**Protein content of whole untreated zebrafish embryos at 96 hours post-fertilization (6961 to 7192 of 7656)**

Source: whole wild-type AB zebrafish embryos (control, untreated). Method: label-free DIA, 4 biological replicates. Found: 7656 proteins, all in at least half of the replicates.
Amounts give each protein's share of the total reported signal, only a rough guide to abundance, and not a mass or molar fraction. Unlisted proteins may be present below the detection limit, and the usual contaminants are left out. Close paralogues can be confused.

gene	protein	amount (ppm)	detected_in
elmsan1b	ELM2 and Myb/SANT-like domain containing 1b	3.7	4/4
lrrc8da	Leucine-rich repeat-containing 8 VRAC subunit Da	3.7	4/4
LOC100334178	E3 ubiquitin-protein ligase RNF31	3.7	2/4
cbll1	RING-type E3 ubiquitin transferase	3.7	4/4
LOC100535353	Protein CutA homolog	3.7	3/4
CHUNP6888	TAF7 RNA polymerase II, TATA box-binding protein (TBP)-associated factor	3.7	3/4
jak1	Tyrosine-protein kinase JAK1	3.7	4/4
adamtsl4	Thrombospondin type-1 domain-containing protein 4-like isoform X1	3.7	4/4
slc25a25b	Calcium-binding mitochondrial carrier protein SCaMC-2-B	3.7	4/4
lyrm9	LYR motif-containing protein 9	3.7	3/4
fd55e03	Retinol dehydrogenase-like	3.7	4/4
taco1	Translational activator of cytochrome c oxidase 1-like	3.7	3/4
trip6	Thyroid hormone receptor interactor 6	3.7	4/4
yeats2	YEATS domain-containing 2	3.7	4/4
tgfbr1b	Serine/threonine-protein kinase receptor	3.7	3/4
fc60g01	Si:dkey-260j18.2 protein	3.7	4/4
im:6898613	SURF1-like protein	3.7	4/4
IRb	Tyrosine-protein kinase receptor	3.7	4/4
ablim1b	Actin-binding LIM protein 1 isoform X1	3.7	4/4
wdr26a	WD repeat-containing protein 26-like	3.7	4/4
si:ch211-132g1.3	Uncharacterized protein si:ch211-132g1.3 isoform X3	3.7	4/4
itga1	Integrin alpha-1 isoform X1	3.6	3/4
CH1073-272H17.1	Choline/ethanolamine phosphotransferase 1b	3.6	4/4
zgc:162874	Testis-expressed 2	3.6	4/4
si:ch211-11n16.2	Si:ch211-11n16.2	3.6	4/4
thyn1	Thymocyte nuclear protein 1	3.6	4/4
rpap2	Putative RNA polymerase II subunit B1 CTD phosphatase rpap2	3.6	4/4
fars2	phenylalanine--tRNA ligase	3.6	3/4
zgc:113153	CTF18, chromosome transmission fidelity factor 18 homolog (S. cerevisiae)	3.6	4/4
eif3hb	Eukaryotic translation initiation factor 3 subunit H-B	3.6	3/4
znf770	Zinc finger protein 728	3.6	4/4
synrg	Synergin gamma isoform X1	3.6	2/4
fi40c09	Origin recognition complex subunit 3	3.6	4/4
dennd2da	DENN domain-containing protein 2D isoform X1	3.6	4/4
si:ch211-160e1.10	ATP-dependent RNA helicase DHX33	3.6	4/4
lgals3bpb	Galectin-3-binding protein B	3.6	3/4
ephb4a	Ephrin type-B receptor 4a	3.6	3/4
gnpat	Dihydroxyacetone phosphate acyltransferase	3.6	4/4
gpnmb	Glycoprotein (transmembrane) nmb	3.6	4/4
myo10l3	Unconventional myosin-X isoform X1	3.6	4/4
pclob	Protein piccolo isoform X1	3.6	4/4
si:ch211-195d17.1	Membrane-bound O-acyltransferase domain-containing 2b	3.6	4/4
cep131	Centrosomal protein of 131 kDa	3.6	4/4
mboat7	Membrane-bound acylglycerophosphatidylinositol O-acyltransferase mboat7	3.6	3/4
znf385b	Zinc finger protein 385B	3.6	4/4
LOC100535210	Caskin-2-like isoform X1	3.6	3/4
zfz2	Frizzled homolog 2	3.5	4/4
pomt1	Protein O-mannosyl-transferase 1	3.5	4/4
wu:fc38h02	E3 ubiquitin-protein ligase HECTD3	3.5	4/4
msi2	Musashi RNA-binding protein 2b	3.5	4/4
adgrl3.1	Adhesion G protein-coupled receptor L3 isoform X1	3.5	4/4
smap	Small acidic protein	3.5	4/4
clcn6	Chloride channel protein	3.5	4/4
fgfr2	Fibroblast growth factor receptor 2	3.5	4/4
exoc6	Exocyst complex component	3.5	3/4
agtpbp1	Cytosolic carboxypeptidase 1	3.5	4/4
ptp23b	Protein tyrosine phosphatase, non-receptor type 23, b	3.5	4/4
th1l	Negative elongation factor C/D	3.5	3/4
bcl10	B-cell lymphoma/leukemia 10 isoform X1	3.5	4/4
zgc:92228	5'-AMP-activated protein kinase subunit beta-1	3.5	3/4
trim2b	RING-type E3 ubiquitin transferase	3.5	2/4
si:ch211-157c24.3	Kinesin-like protein	3.5	4/4
LOC100330243	Pollen-specific leucine-rich repeat extensin-like protein 1	3.5	4/4
ccnh	Cyclin-H	3.5	4/4
zgc:194204	N-alpha-acetyltransferase 30	3.5	4/4
zgc:55938	DCP2 decapping enzyme homolog (S. cerevisiae)	3.5	4/4
wu:fi15d04	A-kinase anchor protein 13 isoform X1	3.5	4/4
mapk8a	Stress-activated protein kinase JNK	3.5	3/4
ncaph2	Condensin-2 complex subunit H2	3.5	4/4
si:ch211-212k18.5	Sal-like protein 2	3.5	4/4
rapgef1a	Rap guanine nucleotide exchange factor 1 isoform X1	3.5	3/4
fd56a04	Hyaluronan-binding protein 2	3.5	4/4
wu:fj85f11	Galectin	3.4	4/4
dnajb1	DnaJ (Hsp40) homolog, subfamily B, member 1	3.4	4/4
mipep	Mitochondrial intermediate peptidase	3.4	3/4
npr2	Guanylate cyclase	3.4	3/4
cdyl	Chromodomain Y-like protein	3.4	4/4
ppp1r9a	Neurabin-1 isoform X1	3.4	2/4
fmnl2b	Formin-like 2b	3.4	4/4
tent2	Poly(A) RNA polymerase GLD2	3.4	3/4
si:dkey-91m11.4	Phosphoglucomutase 5	3.4	3/4
fgd4a	FGD4	3.4	4/4
zgc:162502	Cytochrome P450	3.4	4/4
ubac1	Ubiquitin-associated domain-containing protein 1	3.4	3/4
tax1bp1b	Tax1-binding protein 1 homolog B	3.4	4/4
si:ch211-139a5.3	Platelet-activating factor acetylhydrolase 1b, catalytic subunit 2	3.4	4/4
polr1f	DNA-directed RNA polymerase I subunit RPA43	3.4	4/4
mlx	Max-like protein X isoform X1	3.4	4/4
olfml3a	Olfactomedin-like protein 3A	3.4	3/4
optn	Optineurin	3.4	2/4
smpdl3b	Acid sphingomyelinase-like phosphodiesterase	3.4	3/4
pcmtl	Protein-L-isoaspartate O-methyltransferase	3.4	3/4
si:ch73-181d5.4	Death-inducer obliterator 1-like isoform X1	3.4	4/4
pex14	Peroxisomal membrane protein PEX14	3.4	4/4
fdft1	Squalene synthase	3.4	4/4
prom1b	Prominin-1 isoform X1	3.4	4/4
arl8bb	ADP-ribosylation factor-like 8Bb	3.4	3/4
tmub1	Transmembrane and ubiquitin-like domain-containing protein 1	3.4	4/4
acsf3	Acyl-CoA synthetase family member 3	3.4	3/4
rps19bp1	Active regulator of SIRT1	3.4	3/4
ppm1h	Protein phosphatase 1H	3.4	4/4
net1	Netrin-1	3.4	4/4
dscc1	Sister chromatid cohesion protein DCC1	3.4	4/4
stx16	Syntaxin-16 isoform X1	3.4	4/4
si:ch211-262h13.3	Si:ch211-262h13.3	3.4	4/4
stb2	Vang-like protein	3.4	4/4
znf687a	Zinc finger protein 687a	3.4	4/4
abitram	Protein Abitram	3.4	3/4
apba1a	Amyloid beta (A4) precursor protein-binding, family A, member 1a	3.4	4/4
si:dkey-190l1.2	Gamma-aminobutyric acid (GABA) B receptor, 2	3.4	4/4
kti12	Protein KTI12 homolog	3.3	3/4
scarf2	Scavenger receptor class F member 2	3.3	3/4
soga1	Protein SOGA1 isoform X1	3.3	4/4
hsd20b2	20beta-hydroxysteroid dehydrogenase type 2	3.3	3/4
whamm	WASP homolog-associated protein with actin, membranes and microtubules	3.3	4/4
si:ch73-152o7.1	Telomerase RNA component-interacting RNase	3.3	4/4
elac1	Zinc phosphodiesterase ELAC protein 1 isoform X1	3.3	4/4
tmem53	Transmembrane protein 53	3.3	4/4
BS69	Zinc finger MYND domain-containing protein 11 isoform 2	3.3	4/4
mov10b.1	Putative helicase mov-10-B.1	3.3	3/4
insra	Tyrosine-protein kinase receptor	3.3	4/4
lipeb	Hormone-sensitive lipase	3.3	3/4
zgc:113944	Beclin 1-associated autophagy-related key regulator	3.3	3/4
ror1	Inactive tyrosine-protein kinase transmembrane receptor ROR1	3.3	3/4
zgc:77655	Cell cycle control protein	3.3	4/4
fam118b	Family with sequence similarity 118 member B	3.3	3/4
zgc:56104	Platelet-derived growth factor receptor-like protein	3.3	4/4
fd46g12	Nuclear protein 1	3.3	3/4
gng4	Guanine nucleotide-binding protein subunit gamma	3.3	4/4
si:dkeyp-95d10.1	Dual specificity protein phosphatase 23	3.3	2/4
mmgt1	ER membrane protein complex subunit 5	3.3	3/4
tcf3	DNA binding protein E12	3.2	4/4
fb76h12	Serine/threonine-protein kinase tousled-like 1	3.2	4/4
grk6	G protein-coupled receptor kinase	3.2	4/4
abhd17c	Alpha/beta hydrolase domain-containing protein 17C	3.2	4/4
gdap1l1	Ganglioside-induced differentiation-associated protein 1-like 1	3.2	3/4
plpp1a	Phospholipid phosphatase 1 isoform X1	3.2	3/4
mib1	E3 ubiquitin-protein ligase mib1	3.2	4/4
wdr48	WD repeat-containing protein 48	3.2	4/4
im:7155923	Chloride channel protein	3.2	3/4
LOC556668	Xin actin-binding repeat-containing protein 1-like isoform X1	3.2	4/4
incenp	Inner centromere protein A	3.2	4/4
tbpl1	TATA box-binding protein-like 1	3.2	3/4
anapc4	Anaphase-promoting complex subunit 4	3.2	4/4
shank2	SH3 and multiple ankyrin repeat domains protein 2 isoform X1	3.2	4/4
fyna	Tyrosine-protein kinase fyna	3.2	3/4
zgc:162613	RUS1 family protein C16orf58 homolog isoform X1	3.2	4/4
si:dkey-183c16.7	Acyl-CoA thioesterase 18	3.2	4/4
tnrc6c2	Trinucleotide repeat-containing gene 6C protein isoform X1	3.2	4/4
dpys	Dihydropyrimidinase	3.2	4/4
daam1a	Disheveled-associated activator of morphogenesis 1 isoform X1	3.2	4/4
si:ch73-347e22.4	Si:ch73-347e22.4	3.2	4/4
wu:fb30g12	BTB/POZ domain-containing adapter for CUL3-mediated RhoA degradation protein 3	3.2	4/4
dhx30	RNA helicase	3.2	3/4
pals1a	Protein PALS1	3.2	4/4
slc8a4a	Ncx4a	3.2	4/4
si:ch211-108c6.2	Uncharacterized protein LOC559375	3.2	4/4
zgc:101609	tRNA(His) guanylyltransferase	3.2	4/4
sult3st1	Sulfotransferase	3.2	4/4
cb1041	Cytochrome P450, family 4, subfamily T, polypeptide 8	3.2	3/4
zfyve16	Zinc finger FYVE domain-containing protein	3.2	3/4
fj59a05	Transporter	3.2	3/4
fj20e02	alpha-1,2-Mannosidase	3.2	4/4
zgc:103710	Complement C3-H1-like precursor	3.2	4/4
cacng2	Voltage-dependent calcium channel gamma-2 subunit	3.2	4/4
LOC101884528	Gastrula zinc finger protein XlCGF7.1-like	3.2	4/4
LOC571722	Phospholipid phosphatase-related protein type 4-like	3.2	3/4
si:dkey-208m12.2	CD276 antigen-like	3.2	3/4
si:ch73-138n13.1	Uncharacterized protein si:ch73-138n13.1 isoform X1	3.1	4/4
selenot2	Selenoprotein T2	3.1	4/4
LOC101885612	SLC35A4 upstream open reading frame protein-like	3.1	4/4
edem3	alpha-1,2-Mannosidase	3.1	4/4
serhl	Serine hydrolase-like protein	3.1	4/4
zgc:103575	Fibulin 5	3.1	2/4
LOC100537538	1-phosphatidylinositol 4,5-bisphosphate phosphodiesterase	3.1	2/4
LOC108181194	PiggyBac transposable element-derived protein 4 isoform X1	3.1	3/4
zgc:109995	Activator of basal transcription 1	3.1	4/4
hyal2b	Hyaluronidase	3.1	3/4
gria3a	Glutamate receptor	3.1	4/4
rab11fip1a	Rab11 family-interacting protein 1 isoform X1	3.1	4/4
gps2	G protein pathway suppressor 2 isoform X1	3.1	3/4
ephb3	Ephrin type-B receptor 3	3.1	3/4
ank1b	Ankyrin-1-like isoform X6	3.1	4/4
zgc:111823	Integrator complex subunit 8	3.1	2/4
zgc:153977	3beta-hydroxysteroid 3-dehydrogenase	3.1	4/4
tlk1b	Serine/threonine-protein kinase tousled-like 1-B	3.1	4/4
stard4	StAR-related lipid transfer protein 4 isoform X1	3.1	4/4
wu:fb59d01	Boophilin-H2	3	4/4
smarcad1a	SWI/SNF-related matrix-associated actin-dependent regulator of chromatin subfamily A containing DEAD/H box 1A	3	4/4
im:7138362	Zinc finger protein 800	3	4/4
ephb4b	Ephrin type-B receptor 4b	3	3/4
LOC101886383	GRIP and coiled-coil domain-containing protein 2	3	2/4
hdac5	Histone deacetylase	3	3/4
psd2	PH and SEC7 domain-containing protein 2 isoform X1	3	2/4
ampd3a	AMP deaminase	3	4/4
ndel1a/ndel1b	Nuclear distribution protein nudE-like 1-A	3	3/4
si:dkeyp-113d7.10	Uncharacterized protein si:dkeyp-113d7.10 isoform X1	3	3/4
si:ch73-70c5.1	Epidermal growth factor receptor kinase substrate 8-like protein 1 isoform X1	3	4/4
fnbp1a	Formin-binding protein 1 isoform X1	3	4/4
camsap3	Calmodulin-regulated spectrin-associated protein 3 isoform X1	3	4/4
znf219	Zinc finger protein 219	3	4/4
Su(H)2	Recombination signal-binding protein for immunoglobulin kappa J region b	3	3/4
wu:fc33b02	Golgi SNAP receptor complex member 2	3	3/4
dchs1b	Protocadherin-16 isoform X2	3	4/4
dgke	Diacylglycerol kinase	3	4/4
LOC100330501	RNA-binding Raly-like protein isoform X1	2.9	4/4
si:dkey-239b22.2	Pancreatic secretory granule membrane major glycoprotein GP2-like isoform X1	2.9	2/4
zgc:123288	6-phosphofructo-2-kinase/fructose-2, 6-biphosphatase 4a	2.9	2/4
ndor1	NADPH-dependent diflavin oxidoreductase 1	2.9	4/4
tada1	Transcriptional adapter 1	2.9	3/4
znf1007	Zinc finger protein 208 isoform X1	2.9	4/4
rnf8	E3 ubiquitin-protein ligase rnf8	2.9	3/4
aspg	asparaginase	2.9	4/4
clec3a	C-type lectin domain family 3 member A	2.9	3/4
tmem120aa	Transmembrane protein 120A-A	2.9	3/4
lonp2	Lon protease homolog 2, peroxisomal	2.9	2/4
arfgef3	Brefeldin A-inhibited guanine nucleotide-exchange protein 3 isoform X1	2.9	3/4
fi38h02	Coiled-coil domain-containing protein 71	2.9	3/4
dip2bb	Disco-interacting protein 2 homolog B-A isoform X1	2.9	4/4
si:ch73-157i16.3	ADP-ribosylation factor-binding protein GGA3 isoform X1	2.9	4/4
dxo	Decapping nuclease	2.9	4/4
Pinsb	G protein signaling modulator 2, like isoform X1	2.9	4/4
myt1b	Myelin transcription factor 1 isoform X1	2.9	4/4
mlpha	Melanophilin a isoform X1	2.9	3/4
znf281a	Zinc finger protein 281-like isoform X1	2.9	2/4
cramp1	Protein cramped-like isoform X1	2.9	4/4
shha	Sonic hedgehog protein	2.9	4/4
scara3	Scavenger receptor class A member 3 isoform X1	2.9	4/4
zgc:158677	Synaptic vesicle glycoprotein 2B	2.8	2/4
ankrd44	Ankyrin repeat domain 44	2.8	2/4
uo:ion005	Ependymin-like 1	2.8	4/4
zgc:92155	Leukocyte receptor cluster (LRC) member 1	2.8	2/4